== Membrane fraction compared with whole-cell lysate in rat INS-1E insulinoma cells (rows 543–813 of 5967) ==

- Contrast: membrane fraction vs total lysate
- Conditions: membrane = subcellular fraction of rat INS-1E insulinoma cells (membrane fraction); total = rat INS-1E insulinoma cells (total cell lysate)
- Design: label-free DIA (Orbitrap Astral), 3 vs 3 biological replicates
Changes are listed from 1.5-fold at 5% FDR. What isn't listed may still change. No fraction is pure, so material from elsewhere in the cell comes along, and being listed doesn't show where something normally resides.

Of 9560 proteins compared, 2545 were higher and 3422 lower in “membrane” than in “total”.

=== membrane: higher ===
Nucleolar protein 56 (Nop56): 2.6x; Nondiscriminating glutamyl-tRNA synthetase EARS2, mitochondrial (ENSRNOG00000067512): 2.6x; Solute carrier family 38 member 10 (Slc38a10): 2.6x; Fatty acid CoA ligase Acsl3 (Acsl3): 2.6x; Alpha-galactosidase (Gla): 2.6x; Adenylate kinase 4, mitochondrial (Ak4): 2.6x; Amyloid beta precursor like protein 1 (Aplp1): 2.6x; Malonyl-CoA-acyl carrier protein transacylase (Mcat): 2.6x; Ig-like domain-containing protein (RT1-CE5): 2.6x; N-acylneuraminate cytidylyltransferase (Cmas): 2.6x; Mucolipin TRP cation channel 1 (Mcoln1): 2.6x; RNA pseudouridine synthase D3 (Rpusd3): 2.6x; Sialin (Slc17a5): 2.6x; BRCA1-A complex subunit Abraxas 1 (Abraxas1): 2.6x; Seipin (Bscl2): 2.6x; Golgin-45 (Blzf1): 2.6x; Secretogranin-2 (Scg2): 2.6x; Mitochondrial ribosomal protein S35 (Mrps35): 2.6x; DNA-directed RNA polymerase subunit (Polr1f): 2.6x; Fat storage-inducing transmembrane protein 2 (Fitm2): 2.6x.
Snf2-related CREBBP activator protein (Srcap): 2.6x; FAM111 trypsin like peptidase A (Fam111a): 2.6x; Alpha-1,3/1,6-mannosyltransferase ALG2 (Alg2): 2.6x; THO complex subunit 1 (Thoc1): 2.6x; Succinate dehydrogenase assembly factor 3, mitochondrial (Sdhaf3): 2.6x; INO80 complex subunit E (Ino80e): 2.6x; Isocitrate dehydrogenase [NAD] subunit beta, mitochondrial (Idh3B): 2.6x; Acetyl-coenzyme A transporter 1 (Slc33a1): 2.6x; BOS complex subunit TMEM147 (Tmem147): 2.6x; THO complex subunit 2 (Thoc2l): 2.6x; DNA ligase (Lig3): 2.6x; Peroxisomal membrane protein 4 (Pxmp4): 2.6x; DnaJ heat shock protein family (Hsp40) member C15 (Dnajc15): 2.6x; Transmembrane anterior posterior transformation 1 (Tapt1): 2.6x; histidine--tRNA ligase (Zmat2): 2.6x; GDP-Man:Man(3)GlcNAc(2)-PP-Dol alpha-1,2-mannosyltransferase (Alg11): 2.6x; Insulin-2 (Ins2): 2.6x; Isochorismatase domain containing 2A (Isoc2a): 2.6x; Small ribosomal subunit protein bS6m (Mrps6): 2.6x; O-acyltransferase (Soat1): 2.6x.
KLF transcription factor 5 (Klf5): 2.6x; Protein-serine/threonine kinase (Pdk1): 2.6x; Zinc finger and BTB domain-containing protein 8A (Zbtb8a): 2.6x; Phosphatidylcholine:ceramide cholinephosphotransferase 1 (Sgms1): 2.6x; BCL11 transcription factor A (Bcl11a): 2.6x; tryptophan--tRNA ligase (Wars2): 2.5x; Lysophospholipid acyltransferase 5 (Lpcat3): 2.5x; Transmembrane protein 41B (Tmem41b): 2.5x; Protein ARV (Arv1): 2.5x; Transmembrane 9 superfamily member 2 (Tm9sf2): 2.5x; Palmitoyltransferase ZDHHC12 (Zdhhc12): 2.5x; Alpha-1,3-glucosyltransferase (Alg8): 2.5x; Solute carrier family 15 member 4 (Slc15a4): 2.5x; Lysophosphatidylcholine acyltransferase 1 (Lpcat1): 2.5x; Trifunctional enzyme subunit alpha, mitochondrial (Hadha): 2.5x; BarH-like 1 homeobox protein (Barhl1): 2.5x; H/ACA ribonucleoprotein complex subunit 1 (Gar1): 2.5x; Mitochondrial glutamate carrier 1 (Slc25a22): 2.5x; Mitochondrial coenzyme A transporter SLC25A42 (Slc25a42): 2.5x; Zinc finger and BTB domain-containing protein 7B (Zbtb7b): 2.5x.
Solute carrier family 35 member D1 (Slc35d1): 2.5x; Solute carrier family 35 member A2 (Slc35a2): 2.5x; DNA topoisomerase 1 (Top1): 2.5x; Cell division cycle associated 5 (Cdca5): 2.5x; Mitochondrial fission regulator 2 (Mtfr2): 2.5x; Nuclear receptor binding SET domain protein 3 (Nsd3): 2.5x; H(+)/Cl(-) exchange transporter 7 (Clcn7): 2.5x; Pseudouridylate synthase TRUB2, mitochondrial (Trub2): 2.5x; NIPA magnesium transporter 2 (Nipa2): 2.5x; DNA (cytosine-5)-methyltransferase (Dnmt1): 2.5x; GATA zinc finger domain-containing protein 1 (Gatad1): 2.5x; Succinate--CoA ligase (Suclg2): 2.5x; Coenzyme Q-binding protein COQ10 homolog B, mitochondrial (Coq10b): 2.5x; Transmembrane protein 179 (Tmem179): 2.5x; Tetraspanin-5 (Tspan5): 2.5x; UBX domain-containing protein 4 (Ubxn4): 2.5x; ER lumen protein-retaining receptor 1 (Kdelr1): 2.5x; Adenosine 3'-phospho 5'-phosphosulfate transporter 2 (Slc35b3): 2.5x; Protein LYRIC (Mtdh): 2.5x; Very-long-chain enoyl-CoA reductase (Tecr): 2.5x.
Mitochondrial GTPase 1 (Mtg1): 2.5x; DnaJ homolog subfamily C member 25 (Dnajc25): 2.5x; TLC domain-containing protein 1 (Tlcd1): 2.5x; Trifunctional enzyme subunit beta, mitochondrial (Hadhb): 2.5x; Protein DEK (Dek): 2.5x; Protein-serine O-palmitoleoyltransferase porcupine (Porcn): 2.5x; 2-hydroxyacyl-CoA lyase 2 (Ilvbl): 2.5x; Distal membrane arm assembly component 1 (Dmac1): 2.5x; DnaJ homolog subfamily C member 1 (Dnajc1): 2.5x; Transducin beta-like protein 2 (Tbl2): 2.5x; Prolactin regulatory element-binding protein (Preb): 2.5x; MORC family CW-type zinc finger 2 (Morc2): 2.5x; Transmembrane protein 62 (Tmem62): 2.5x; Glycine C-acetyltransferase (Gcat): 2.5x; Ribosome binding factor A (Rbfa): 2.5x; 2-methoxy-6-polyprenyl-1,4-benzoquinol methylase, mitochondrial (Coq5): 2.5x; Dihydrolipoamide acetyltransferase component of pyruvate dehydrogenase complex (Pdhx): 2.5x; Palmitoyltransferase (Zdhhc9): 2.5x; ALF transcription elongation factor 1 (Aff1): 2.5x; Anoctamin (Ano10): 2.5x.
Molybdate-anion transporter (Mfsd5): 2.5x; Acetyl-CoA acyltransferase 2 (Acaa2): 2.5x; Mortality factor 4-like protein 1 (Morf4l1): 2.5x; Ectonucleoside triphosphate diphosphohydrolase 7 (Entpd7): 2.5x; Mitochondrial glutathione transporter SLC25A39 (Slc25a39): 2.5x; MPV17 mitochondrial inner membrane protein like 2 (Mpv17l2): 2.5x; UDP-glucuronosyltransferase (Ugt1a6a): 2.5x; Rhomboid domain containing 2 (Rhbdd2): 2.5x; Coatomer subunit epsilon (Cope): 2.5x.

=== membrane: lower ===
Ubiquitin-like modifier-activating enzyme 6 (Uba6): 32x; Proteasome assembly chaperone 3 (Psmg3): 32x; non-specific serine/threonine protein kinase (Stk38): 32x; Calcium/calmodulin-dependent protein kinase type 1 (Camk1): 31x; NudC domain-containing protein 2 (Nudcd2): 31x; 1,5-anhydro-D-fructose reductase (Akr1e2): 31x; Glyceraldehyde-3-phosphate dehydrogenase, pseudogene 1 (Gapdh-ps1): 31x; Phosphoserine aminotransferase (Psat1): 31x; Secretagogin (Scgn): 31x; Rab GDP dissociation inhibitor beta (Gdi2): 31x; CB1 cannabinoid receptor-interacting protein 1 (Cnrip1): 31x; Calbindin (Calb1): 31x; GDP-L-fucose synthase (Gfus): 31x; 5-hydroxymethyl-dUMP N-hydrolase (Dnph1): 31x; Calmodulin regulator protein PCP4 (Pcp4): 31x; Asparagine--tRNA ligase, cytoplasmic (Nars1): 30x; CCHC-type zinc finger nucleic acid binding protein (Cnbp): 30x.
UMP-CMP kinase (Cmpk1): 30x; Serine/threonine-protein phosphatase 5 (Ppp5c): 30x; Programmed cell death protein 5 (Pdcd5): 30x; Peroxiredoxin-2 (Prdx2): 30x; Serine/threonine-protein kinase PAK 2 (Pak2): 30x; Tyrosine-protein kinase FRK (Frk): 30x; Glutathione S-transferase Mu 4 (Gstm4): 30x; Isocitrate dehydrogenase [NADP] cytoplasmic (Idh1): 30x; Annexin (Anxa7): 30x; Zn regulated GTPase metalloprotein activator 1A (Zng1a): 30x; Alanyl-tRNA editing protein Aarsd1 (Aarsd1): 30x; Ubiquitin-conjugating enzyme E2 Z (Ube2z): 30x; S-adenosylmethionine synthase (Mat1a): 30x; Immunity-related GTPase Q (Irgq): 30x; Nicotinamide phosphoribosyltransferase (Nampt): 29x; Delta-aminolevulinic acid dehydratase (Alad): 29x; Osteoclast-stimulating factor 1 (Ostf1): 29x.
Protein arginine N-methyltransferase 3 (Prmt3): 29x; Swi5-dependent recombination DNA repair protein 1 homolog (Sfr1): 29x; Phosphoribosyl transferase domain containing 1 (Prtfdc1): 29x; Cysteine and glycine-rich protein 1 (Csrp1): 29x; Importin 9 (Ipo9): 29x; N-terminal asparagine amidase (Ntan1): 29x; S-formylglutathione hydrolase (Esd): 29x; Bifunctional 3'-phosphoadenosine 5'-phosphosulfate synthase 1 (Papss1): 28x; Phosphoacetylglucosamine mutase (Pgm3): 28x; Sedoheptulokinase (Shpk): 28x; Copine 3 (Cpne3): 28x; Nuclear migration protein nudC (Nudc): 28x; Isoaspartyl peptidase/L-asparaginase (Asrgl1): 28x; GDP-mannose 4,6 dehydratase (Gmds): 28x; Pachytene checkpoint protein 2 homolog (Trip13): 28x; BolA-like protein 2 (Bola2): 28x; Protein phosphatase 1 regulatory subunit 7 (Ppp1r7): 28x.
Aspartyl aminopeptidase (Dnpep): 28x; Testin (Tes): 28x; Fructose-2,6-bisphosphatase TIGAR (Tigar): 27x; Ubiquitin-conjugating enzyme E2 H (Ube2h): 27x; Nuclear receptor-binding protein (Nrbp1): 27x; Cell division cycle 34, ubiqiutin conjugating enzyme (Cdc34): 27x; Peptidyl-prolyl cis-trans isomerase A (Ppia): 27x; Ubiquitin-conjugating enzyme E2 G1 (Ube2g1): 27x; acylphosphatase (Acyp1): 27x; CTP synthase (Ctps1): 27x; Mannose-1-phosphate guanylyltransferase regulatory subunit alpha (Gmppa): 27x; Serine/threonine-protein phosphatase 2A 55 kDa regulatory subunit B alpha isoform (Ppp2r2a): 27x; Dual specificity mitogen-activated protein kinase kinase 2 (Map2k2): 27x; Activator of 90 kDa heat shock protein ATPase homolog 1 (Ahsa1): 26x; Phosphatidylinositol transfer protein beta isoform (Pitpnb): 26x; Prostaglandin reductase 2 (Ptgr2): 26x; Proteasome assembly chaperone 1 (Psmg1): 26x.
Hydroxymethylglutaryl-CoA synthase, cytoplasmic (Hmgcs1): 26x; Dual specificity mitogen-activated protein kinase kinase 1 (Map2k1): 26x; Annexin A10 (Anxa10): 26x; Adenylosuccinate lyase (Adsl): 26x; Farnesyl pyrophosphate synthase (Fdps): 26x; Ataxin-10 (Atxn10): 26x; Serine dehydratase-like (Sdsl): 26x; Deoxycytidine kinase (Dck): 26x; Tyrosine-protein phosphatase non-receptor type 11 (Ptpn11): 26x; Copper transport protein ATOX1 (Atox1): 26x; Talin 1 (Tln1): 26x; Cystatin-B (Cstb): 26x; Twinfilin-1 (Twf1): 26x; Glutamine--fructose-6-phosphate aminotransferase [isomerizing] 1 (Gfpt1): 26x; Adaptor protein, phosphotyrosine interacting with PH domain and leucine zipper 1 (Appl1): 26x; NEDD8-activating enzyme E1 regulatory subunit (Nae1): 26x; StAR-related lipid transfer protein 5 (Stard5): 26x.
Tubulin folding cofactor C (Tbcc): 26x; Geranylgeranyl transferase type-1 subunit beta (Pggt1b): 26x; Serpin B6 (Serpinb6a): 25x; Fructose-bisphosphate aldolase (Aldoa): 25x; Multifunctional protein CAD (Cad): 25x; Protein prenyltransferase alpha subunit repeat containing 1 (Ptar1): 25x; Ubiquitin carboxyl-terminal hydrolase 47 (Usp47): 25x; Eukaryotic translation initiation factor 4H (Eif4h): 25x; Fibronectin type III and SPRY domain containing 1-like (Fsd1l): 25x; WD repeat-containing protein 1 (Wdr1): 25x; Serine--tRNA ligase, cytoplasmic (Sars1): 25x; Triokinase/FMN cyclase (Tkfc): 25x; Anamorsin (Ciapin1): 25x; 3'-phosphoadenosine 5'-phosphosulfate synthase 2 (Papss2): 25x; Profilin-2 (Pfn2): 25x; Glutaredoxin-1 (Glrx): 25x; Signal transducer and activator of transcription (Stat1): 25x.
G1 to S phase transition 2 (Gspt2): 25x; Proteasome activator complex subunit 2 (Psme2): 25x; Glia maturation factor beta (Gmfb): 25x; Calcium/calmodulin-dependent protein kinase type IV (Camk4): 24x; ubiquitinyl hydrolase 1 (Otulin): 24x; Ubiquitin protein ligase E3 component n-recognin 7 (Ubr7): 24x.

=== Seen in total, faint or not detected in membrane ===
Actin maturation protease (Actmap): 3/3 replicates; Lambda-crystallin homolog (Cryl1): 3/3 replicates; Tetratricopeptide repeat protein 28 (Ttc28): 3/3 replicates; Sulfotransferase 1 family member D1 (Sult1d1): 3/3 replicates; SHH signaling and ciliogenesis regulator SDCCAG8 (Sdccag8): 3/3 replicates; TSC22 domain family protein 1 (Tsc22d1): 3/3 replicates; Protein SHQ1 homolog (Shq1): 3/3 replicates; Calcipressin-1 (Rcan1): 3/3 replicates; F-box and leucine-rich repeat protein 21 (Fbxl21): 3/3 replicates; Cyclin-dependent kinase 4 inhibitor C (Cdkn2c): 3/3 replicates; Ankyrin repeat domain-containing protein 16 (Ankrd16): 3/3 replicates; G-protein signaling modulator 2 (Gpsm2): 3/3 replicates; N-acetylaspartylglutamate synthase (Rimkla): 3/3 replicates; Hippocalcin-like protein 4 (Hpcal4): 3/3 replicates; NF-kappa-B inhibitor epsilon (Nfkbie): 3/3 replicates; Phosphoglycerate kinase (Pgk2): 3/3 replicates; Valosin containing protein lysine methyltransferase (Vcpkmt): 3/3 replicates; Zinc finger protein 939 (Zfp939): 3/3 replicates; Probable gluconokinase (Idnk): 3/3 replicates; Bifunctional peptidase and (3S)-lysyl hydroxylase JMJD7 (Jmjd7): 3/3 replicates; Serine/threonine-protein kinase 17B (Stk17b): 3/3 replicates; Rho guanine nucleotide exchange factor 39 (Arhgef39): 3/3 replicates.
Rap associating with DIL domain (Radil): 3/3 replicates; Chloride intracellular channel protein 2 (Clic2): 3/3 replicates; Zinc finger protein 808 like 2 (Zfp808l2): 3/3 replicates; Centromere protein N (Cenpn): 3/3 replicates; Gasdermin D (Gsdmd): 3/3 replicates; Required for excision 1-B domain containing (Rex1bd): 3/3 replicates; LIM domain binding 3 (Ldb3): 3/3 replicates; LanC-like protein 3 (Lancl3): 3/3 replicates; CASP2 and RIPK1 domain containing adaptor with death domain (Cradd): 3/3 replicates; Perilipin (Plin3): 3/3 replicates; Molybdenum cofactor sulfurase (Mocos): 3/3 replicates; Phosphoinositide-3-kinase regulatory subunit 3 (Pik3r3): 3/3 replicates; LIM domain-containing protein 1 (Limd1): 3/3 replicates; Testis-specific gene 10 protein (Tsga10): 3/3 replicates; Uridine diphosphate glucose pyrophosphatase NUDT22 (Nudt22): 3/3 replicates; Glycosyltransferase 1 domain-containing protein 1 (Glt1d1): 3/3 replicates; DnaJ homolog subfamily C member 12 (Dnajc12): 3/3 replicates; Zinc finger protein 583 (Zfp583): 3/3 replicates; Nephrocan (Nepn): 3/3 replicates; OTU domain-containing protein 5 (Otud5): 3/3 replicates; N-alpha-acetyltransferase 80 (Naa80): 3/3 replicates; Prostaglandin reductase 1 (Ptgr1): 3/3 replicates.
Dynein axonemal assembly factor 3 (Dnaaf3): 3/3 replicates; TIR domain-containing adapter molecule 1 (Ticam1): 3/3 replicates; Rieske domain-containing protein (Rfesd): 3/3 replicates; Ataxin-3 (Atxn3): 3/3 replicates; Pyridoxal kinase (Pdxkl1): 3/3 replicates; Ciliogenesis and planar polarity effector 2 (Cplane2): 3/3 replicates; Tumor necrosis factor alpha-induced protein 8 (Tnfaip8): 3/3 replicates; Intraflagellar transport associated protein (Iftap): 3/3 replicates; cGMP-inhibited 3',5'-cyclic phosphodiesterase 3A (Pde3a): 3/3 replicates; Fibrous sheath-interacting protein 1 (Fsip1): 3/3 replicates.